**A0A0K8R8C3 Putative 60s ribosomal protein l23 in Ixodes ricinus**

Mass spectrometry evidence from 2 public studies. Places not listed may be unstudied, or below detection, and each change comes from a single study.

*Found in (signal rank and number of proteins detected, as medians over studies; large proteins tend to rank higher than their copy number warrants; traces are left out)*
midgut  rank 270 of 930 (2 studies, 170 to 370)

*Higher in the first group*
midgut of adult female Ixodes ricinus ticks; 1 day of feeding vs unfed: 1.9x (n=3)
midgut of adult female Ixodes ricinus ticks; 3 days of feeding vs unfed: 1.9x (n=3)
midgut of adult female Ixodes ricinus ticks; 5 days of feeding vs unfed: 2.7x (n=3)
midgut of adult female Ixodes ricinus ticks; 4 days after detachment vs unfed: 4.2x (n=3); this study has 2 more such comparisons